Title: I79_012073 (hydroxymethylglutaryl-CoA lyase) in Cricetulus griseus

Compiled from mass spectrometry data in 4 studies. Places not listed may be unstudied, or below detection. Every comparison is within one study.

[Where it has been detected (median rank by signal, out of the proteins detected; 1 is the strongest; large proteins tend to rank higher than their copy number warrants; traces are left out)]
  CHO-K1GS cells: rank 980 of 4700 (1 study)
  CHO-K1 cells: rank 1900 of 4400 (3 studies, 1000 to 2600)

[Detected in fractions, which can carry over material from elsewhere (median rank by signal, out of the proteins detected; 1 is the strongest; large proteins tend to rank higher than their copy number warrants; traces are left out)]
  CHO cells, subcellular fractions pooled: rank 940 of 4600 (1 study)